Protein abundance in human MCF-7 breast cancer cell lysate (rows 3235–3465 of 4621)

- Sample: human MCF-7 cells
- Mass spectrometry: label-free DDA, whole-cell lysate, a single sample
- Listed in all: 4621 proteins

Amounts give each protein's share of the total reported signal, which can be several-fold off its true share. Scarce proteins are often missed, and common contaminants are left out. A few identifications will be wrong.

3235. Aladin (AAAS); 9.6 ppm
3236. Serine/threonine-protein phosphatase 6 regulatory ankyrin repeat subunit A (ANKRD28); 9.6 ppm
3237. Signal peptidase complex catalytic subunit SEC11A (SEC11A); 9.6 ppm
3238. FAD-linked sulfhydryl oxidase ALR (GFER); 9.6 ppm
3239. Transmembrane prolyl 4-hydroxylase (P4HTM); 9.5 ppm
3240. Rac GTPase-activating protein 1 (RACGAP1); 9.5 ppm
3241. Adaptin ear-binding coat-associated protein 2 (NECAP2); 9.5 ppm
3242. Roundabout homolog 1 (ROBO1); 9.5 ppm
3243. Autophagy protein 5 (ATG5); 9.5 ppm
3244. SURP and G-patch domain-containing protein 2 (SUGP2); 9.5 ppm
3245. Cleavage stimulation factor subunit 2 tau variant (CSTF2T); 9.5 ppm
3246. Coiled-coil domain-containing protein 9 (CCDC9); 9.5 ppm
3247. Protein S100-A14 (S100A14); 9.5 ppm
3248. Activating signal cointegrator 1 complex subunit 1 (ASCC1); 9.5 ppm
3249. Thioredoxin-related transmembrane protein 4 (TMX4); 9.4 ppm
3250. Testis-specific Y-encoded-like protein 5 (TSPYL5); 9.4 ppm
3251. Putative peptidyl-tRNA hydrolase PTRHD1 (PTRHD1); 9.4 ppm
3252. Ribonuclease P protein subunit p21 (RPP21); 9.4 ppm
3253. Intersectin-2 (ITSN2); 9.4 ppm
3254. Vacuolar protein sorting-associated protein 33A (VPS33A); 9.4 ppm
3255. Zinc finger CCHC-type and RNA-binding motif-containing protein 1 (ZCRB1); 9.4 ppm
3256. Integrator complex subunit 1 (INTS1); 9.4 ppm
3257. Mitochondrial ornithine transporter 1 (SLC25A15); 9.3 ppm
3258. Renin receptor (ATP6AP2); 9.3 ppm
3259. Protein Wiz (WIZ); 9.3 ppm
3260. Exosome complex component RRP41 (EXOSC4); 9.3 ppm
3261. Nuclear body protein SP140 (SP140); 9.3 ppm
3262. Protein phosphatase 1H (PPM1H); 9.3 ppm
3263. TATA element modulatory factor (TMF1); 9.3 ppm
3264. Upstream stimulatory factor 1 (USF1); 9.3 ppm
3265. Histone-lysine N-methyltransferase SETDB1 (SETDB1); 9.3 ppm
3266. Nuclear receptor corepressor 1 (NCOR1); 9.3 ppm
3267. DnaJ homolog subfamily C member 21 (DNAJC21); 9.3 ppm
3268. Calmin (CLMN); 9.3 ppm
3269. Mediator of RNA polymerase II transcription subunit 14 (MED14); 9.3 ppm
3270. NudC domain-containing protein 3 (NUDCD3); 9.2 ppm
3271. [Pyruvate dehydrogenase [acetyl-transferring]]-phosphatase 1, mitochondrial (PDP1); 9.2 ppm
3272. Quinone oxidoreductase-like protein 1 (CRYZL1); 9.2 ppm
3273. Origin recognition complex subunit 5 (ORC5); 9.2 ppm
3274. Protein-lysine N-trimethyltransferase SMYD5 (SMYD5); 9.2 ppm
3275. RNA-binding protein PNO1 (PNO1); 9.2 ppm
3276. Deoxynucleoside triphosphate triphosphohydrolase SAMHD1 (SAMHD1); 9.2 ppm
3277. Ubiquitin-conjugating enzyme E2 E1 (UBE2E1); 9.2 ppm
3278. Homeodomain-interacting protein kinase 1 (HIPK1); 9.2 ppm
3279. Tripartite motif-containing protein 26 (TRIM26); 9.2 ppm
3280. Polyadenylate-binding protein-interacting protein 2 (PAIP2); 9.2 ppm
3281. TSC22 domain family protein 1 (TSC22D1); 9.2 ppm
3282. DnaJ homolog subfamily B member 12 (DNAJB12); 9.1 ppm
3283. ATP-binding cassette sub-family B member 6 (ABCB6); 9.1 ppm
3284. Fanconi anemia group I protein (FANCI); 9.1 ppm
3285. Vitamin K epoxide reductase complex subunit 1-like protein 1 (VKORC1L1); 9.1 ppm
3286. Coronin-2A (CORO2A); 9.1 ppm
3287. ELKS/Rab6-interacting/CAST family member 1 (ERC1); 9.1 ppm
3288. Biogenesis of lysosome-related organelles complex 1 subunit 1 (BLOC1S1); 9.1 ppm
3289. Zinc finger FYVE domain-containing protein 21 (ZFYVE21); 9.1 ppm
3290. STE20-like serine/threonine-protein kinase (SLK); 9.1 ppm
3291. Ubiquitin conjugation factor E4 B (UBE4B); 9 ppm
3292. Serine/threonine-protein kinase TAO3 (TAOK3); 9 ppm
3293. Pygopus homolog 2 (PYGO2); 9 ppm
3294. Protein kinase C and casein kinase substrate in neurons protein 1 (PACSIN1); 9 ppm
3295. Endoplasmic reticulum-Golgi intermediate compartment protein 3 (ERGIC3); 9 ppm
3296. 1-phosphatidylinositol 4,5-bisphosphate phosphodiesterase gamma-2 (PLCG2); 8.9 ppm
3297. Cyclin-L1 (CCNL1); 8.9 ppm
3298. Coiled-coil domain-containing protein 137 (CCDC137); 8.9 ppm
3299. Glutamate dehydrogenase 2, mitochondrial (GLUD2); 8.9 ppm
3300. Steroid receptor RNA activator 1 (SRA1); 8.9 ppm
3301. NADH dehydrogenase [ubiquinone] iron-sulfur protein 7, mitochondrial (NDUFS7); 8.9 ppm
3302. Mitochondrial glutamate carrier 1 (SLC25A22); 8.9 ppm
3303. Non-structural maintenance of chromosomes element 1 homolog (NSMCE1); 8.9 ppm
3304. Phosphatidylinositol-3,5-bisphosphate 3-phosphatase MTMR14 (MTMR14); 8.9 ppm
3305. Collagen alpha-3(VI) chain (COL6A3); 8.9 ppm
3306. GPALPP motifs-containing protein 1 (GPALPP1); 8.9 ppm
3307. Interferon regulatory factor 2-binding protein 2 (IRF2BP2); 8.9 ppm
3308. Serine/threonine-protein phosphatase 2B catalytic subunit beta isoform (PPP3CB); 8.9 ppm
3309. Cytospin-B (SPECC1); 8.9 ppm
3310. NADH dehydrogenase [ubiquinone] 1 beta subcomplex subunit 8, mitochondrial (NDUFB8); 8.8 ppm
3311. BOS complex subunit NCLN (NCLN); 8.8 ppm
3312. Ras-related protein Ral-B (RALB); 8.8 ppm
3313. Non-structural maintenance of chromosomes element 3 homolog (NSMCE3); 8.8 ppm
3314. Transmembrane emp24 domain-containing protein 5 (TMED5); 8.8 ppm
3315. Endoplasmic reticulum junction formation protein lunapark (LNPK); 8.8 ppm
3316. Protein PML (PML); 8.7 ppm
3317. HLA class I histocompatibility antigen, A alpha chain (HLA-A); 8.7 ppm
3318. Phosphatidylinositol 3,4,5-trisphosphate 3-phosphatase and dual-specificity protein phosphatase PTEN (PTEN); 8.7 ppm
3319. MICOS complex subunit MIC13 (MICOS13); 8.7 ppm
3320. Splicing factor, suppressor of white-apricot homolog (SFSWAP); 8.7 ppm
3321. BAG family molecular chaperone regulator 4 (BAG4); 8.7 ppm
3322. DNA-directed RNA polymerase I subunit RPA2 (POLR1B); 8.7 ppm
3323. Ubiquitin carboxyl-terminal hydrolase 34 (USP34); 8.7 ppm
3324. Zinc finger protein 512B (ZNF512B); 8.7 ppm
3325. Neuroguidin (NGDN); 8.7 ppm
3326. Galactosylgalactosylxylosylprotein 3-beta-glucuronosyltransferase 3 (B3GAT3); 8.7 ppm
3327. Cilia- and flagella-associated protein 20 (CFAP20); 8.7 ppm
3328. AF4/FMR2 family member 4 (AFF4); 8.7 ppm
3329. Caspase-7 (CASP7); 8.6 ppm
3330. Zinc finger matrin-type protein 2 (ZMAT2); 8.6 ppm
3331. Molybdopterin synthase catalytic subunit (MOCS2); 8.6 ppm
3332. Phosphatidylinositol-3-phosphatase SAC1 (SACM1L); 8.6 ppm
3333. Ribonuclease P protein subunit p25 (RPP25); 8.6 ppm
3334. Cytosolic Fe-S cluster assembly factor NUBP2 (NUBP2); 8.6 ppm
3335. Nucleolar and spindle-associated protein 1 (NUSAP1); 8.6 ppm
3336. Beta-1,3-glucosyltransferase (B3GLCT); 8.6 ppm
3337. Core-binding factor subunit beta (CBFB); 8.6 ppm
3338. Acylphosphatase-1 (ACYP1); 8.5 ppm
3339. Protein capicua homolog (CIC); 8.5 ppm
3340. VIP36-like protein (LMAN2L); 8.5 ppm
3341. SR-related and CTD-associated factor 8 (SCAF8); 8.5 ppm
3342. Phosphorylated adapter RNA export protein (PHAX); 8.5 ppm
3343. Calmodulin-regulated spectrin-associated protein 3 (CAMSAP3); 8.5 ppm
3344. Uveal autoantigen with coiled-coil domains and ankyrin repeats (UACA); 8.5 ppm
3345. Serine/threonine-protein kinase N1 (PKN1); 8.5 ppm
3346. ATP-dependent DNA helicase DDX31 (DDX31); 8.4 ppm
3347. Kinesin-like protein KIF11 (KIF11); 8.4 ppm
3348. Protein GPR107 (GPR107); 8.4 ppm
3349. SOSS complex subunit C (INIP); 8.4 ppm
3350. WD repeat-containing protein 11 (WDR11); 8.4 ppm
3351. F-box only protein 38 (FBXO38); 8.4 ppm
3352. Phosphatidylinositol-3-phosphate phosphatase MTMR1 (MTMR1); 8.4 ppm
3353. U3 small nucleolar RNA-associated protein NOL7 (NOL7); 8.4 ppm
3354. Mitochondrial import receptor subunit TOM5 homolog (TOMM5); 8.4 ppm
3355. Delta(14)-sterol reductase LBR (LBR); 8.4 ppm
3356. Acetyl-coenzyme A synthetase, cytoplasmic (ACSS2); 8.4 ppm
3357. Piezo-type mechanosensitive ion channel component 1 (PIEZO1); 8.4 ppm
3358. Synaptosomal-associated protein 29 (SNAP29); 8.4 ppm
3359. Trafficking protein particle complex subunit 9 (TRAPPC9); 8.4 ppm
3360. Ephrin type-B receptor 4 (EPHB4); 8.3 ppm
3361. HLA class I histocompatibility antigen, C alpha chain (HLA-C); 8.3 ppm
3362. Nuclear transcription factor Y subunit gamma (NFYC); 8.3 ppm
3363. Inositol-tetrakisphosphate 1-kinase (ITPK1); 8.3 ppm
3364. Pre-mRNA cleavage complex 2 protein Pcf11 (PCF11); 8.3 ppm
3365. Importin subunit alpha-5 (KPNA1); 8.2 ppm
3366. Ubiquitin-conjugating enzyme E2 R2 (UBE2R2); 8.2 ppm
3367. Adenylate kinase isoenzyme 6 (AK6); 8.2 ppm
3368. Prostaglandin reductase 3 (PTGR3); 8.2 ppm
3369. Rho-associated protein kinase 1 (ROCK1); 8.2 ppm
3370. DNA repair protein complementing XP-C cells (XPC); 8.2 ppm
3371. Histone deacetylase complex subunit SAP130 (SAP130); 8.2 ppm
3372. DNA dC->dU-editing enzyme APOBEC-3A (APOBEC3A); 8.2 ppm
3373. RUS family member 1 (RUSF1); 8.2 ppm
3374. Uridine diphosphate glucose pyrophosphatase NUDT14 (NUDT14); 8.2 ppm
3375. Receptor-interacting serine/threonine-protein kinase 1 (RIPK1); 8.2 ppm
3376. Zinc finger CCCH domain-containing protein 7A (ZC3H7A); 8.2 ppm
3377. Bifunctional coenzyme A synthase (COASY); 8.2 ppm
3378. Mediator of RNA polymerase II transcription subunit 21 (MED21); 8.2 ppm
3379. Bromodomain-containing protein 8 (BRD8); 8.1 ppm
3380. Ferredoxin-2, mitochondrial (FDX2); 8.1 ppm
3381. Lysine-rich nucleolar protein 1 (KNOP1); 8.1 ppm
3382. Rhophilin-2 (RHPN2); 8.1 ppm
3383. Oxidation resistance protein 1 (OXR1); 8.1 ppm
3384. Leukocyte receptor cluster member 8 (LENG8); 8.1 ppm
3385. Ubiquitin-conjugating enzyme E2 J1 (UBE2J1); 8.1 ppm
3386. Probable phospholipid-transporting ATPase IIA (ATP9A); 8.1 ppm
3387. AN1-type zinc finger protein 6 (ZFAND6); 8 ppm
3388. Mediator of RNA polymerase II transcription subunit 1 (MED1); 8 ppm
3389. B-cell CLL/lymphoma 7 protein family member B (BCL7B); 8 ppm
3390. Uracil-DNA glycosylase (UNG); 8 ppm
3391. RNA-binding protein 33 (RBM33); 8 ppm
3392. DNA replication complex GINS protein PSF1 (GINS1); 8 ppm
3393. Transcription initiation factor TFIID subunit 9B (TAF9B); 8 ppm
3394. Laminin subunit alpha-5 (LAMA5); 8 ppm
3395. Immunoglobulin-binding protein 1 (IGBP1); 8 ppm
3396. Hypoxia-inducible factor 1-alpha inhibitor (HIF1AN); 8 ppm
3397. DDB1- and CUL4-associated factor 5 (DCAF5); 8 ppm
3398. RNA-binding protein 24 (RBM24); 7.9 ppm
3399. Probable ATP-dependent RNA helicase DDX49 (DDX49); 7.9 ppm
3400. Cellular retinoic acid-binding protein 1 (CRABP1); 7.9 ppm
3401. High affinity cationic amino acid transporter 1 (SLC7A1); 7.9 ppm
3402. Protein transport protein Sec24B (SEC24B); 7.9 ppm
3403. Arfaptin-2 (ARFIP2); 7.9 ppm
3404. Msx2-interacting protein (SPEN); 7.9 ppm
3405. Protein CMSS1 (CMSS1); 7.9 ppm
3406. Selenoprotein H (SELENOH); 7.9 ppm
3407. E3 ubiquitin-protein ligase ZNF598 (ZNF598); 7.9 ppm
3408. Leucine zipper protein 1 (LUZP1); 7.9 ppm
3409. Structural maintenance of chromosomes protein 6 (SMC6); 7.8 ppm
3410. Mitochondrial import inner membrane translocase subunit TIM16 (PAM16); 7.8 ppm
3411. NADH dehydrogenase [ubiquinone] 1 alpha subcomplex subunit 11 (NDUFA11); 7.8 ppm
3412. Pre-mRNA-processing factor 39 (PRPF39); 7.8 ppm
3413. Proteasome assembly chaperone 2 (PSMG2); 7.8 ppm
3414. Ubiquitin carboxyl-terminal hydrolase 48 (USP48); 7.8 ppm
3415. Chromodomain-helicase-DNA-binding protein 8 (CHD8); 7.8 ppm
3416. Protein TASOR (TASOR); 7.8 ppm
3417. Protein Dr1 (DR1); 7.8 ppm
3418. Kynurenine--oxoglutarate transaminase 3 (KYAT3); 7.8 ppm
3419. Putative ATP-dependent RNA helicase DHX57 (DHX57); 7.8 ppm
3420. Single Ig IL-1-related receptor (SIGIRR); 7.8 ppm
3421. Secernin-2 (SCRN2); 7.8 ppm
3422. Protein zyg-11 homolog B (ZYG11B); 7.8 ppm
3423. Prenylated Rab acceptor protein 1 (RABAC1); 7.7 ppm
3424. PCNA-associated factor (PCLAF); 7.7 ppm
3425. Protein YIPF4 (YIPF4); 7.7 ppm
3426. Charged multivesicular body protein 2a (CHMP2A); 7.7 ppm
3427. Probable RNA-binding protein EIF1AD (EIF1AD); 7.6 ppm
3428. Probable thioesterase PNKD (PNKD); 7.6 ppm
3429. KIF-binding protein (KIFBP); 7.6 ppm
3430. Signal-induced proliferation-associated 1-like protein 3 (SIPA1L3); 7.6 ppm
3431. Huntingtin (HTT); 7.6 ppm
3432. Checkpoint protein HUS1 (HUS1); 7.6 ppm
3433. Epithelial discoidin domain-containing receptor 1 (DDR1); 7.6 ppm
3434. GPI-anchor transamidase component PIGS (PIGS); 7.6 ppm
3435. DNA (cytosine-5)-methyltransferase 3A (DNMT3A); 7.6 ppm
3436. Phenylalanine--tRNA ligase, mitochondrial (FARS2); 7.6 ppm
3437. COMM domain-containing protein 2 (COMMD2); 7.6 ppm
3438. Protein-glutamine gamma-glutamyltransferase 2 (TGM2); 7.5 ppm
3439. N-alpha-acetyltransferase 35, NatC auxiliary subunit (NAA35); 7.5 ppm
3440. Disks large-associated protein 4 (DLGAP4); 7.5 ppm
3441. Large ribosomal subunit protein mL51 (MRPL51); 7.5 ppm
3442. Complement decay-accelerating factor (CD55); 7.5 ppm
3443. mRNA-decapping enzyme 1A (DCP1A); 7.5 ppm
3444. Glutamine amidotransferase-like class 1 domain-containing protein 1 (GATD1); 7.5 ppm
3445. Structural maintenance of chromosomes protein 5 (SMC5); 7.5 ppm
3446. Transmembrane emp24 domain-containing protein 1 (TMED1); 7.4 ppm
3447. Trafficking protein particle complex subunit 3 (TRAPPC3); 7.4 ppm
3448. tRNA N(3)-cytidine methyltransferase METTL2B (METTL2B); 7.4 ppm
3449. Uncharacterized protein FLJ45252 (Q6ZSR9); 7.4 ppm
3450. Ras-related protein Rab-27B (RAB27B); 7.4 ppm
3451. Enoyl-[acyl-carrier-protein] reductase, mitochondrial (MECR); 7.4 ppm
3452. Trafficking protein particle complex subunit 1 (TRAPPC1); 7.4 ppm
3453. Pumilio homolog 1 (PUM1); 7.4 ppm
3454. Lambda-crystallin homolog (CRYL1); 7.4 ppm
3455. Nucleolar pre-ribosomal-associated protein 1 (URB1); 7.4 ppm
3456. Protein SDA1 homolog (SDAD1); 7.3 ppm
3457. Pumilio homolog 2 (PUM2); 7.3 ppm
3458. G patch domain-containing protein 8 (GPATCH8); 7.3 ppm
3459. E3 ubiquitin-protein ligase UBR2 (UBR2); 7.3 ppm
3460. CCR4-NOT transcription complex subunit 9 (CNOT9); 7.3 ppm
3461. Lysine-specific histone demethylase 2 (KDM1B); 7.3 ppm
3462. Cordon-bleu protein-like 1 (COBLL1); 7.3 ppm
3463. Endoplasmic reticulum mannosyl-oligosaccharide 1,2-alpha-mannosidase (MAN1B1); 7.3 ppm
3464. E1A-binding protein p400 (EP400); 7.2 ppm
3465. Rho guanine nucleotide exchange factor 1 (ARHGEF1); 7.2 ppm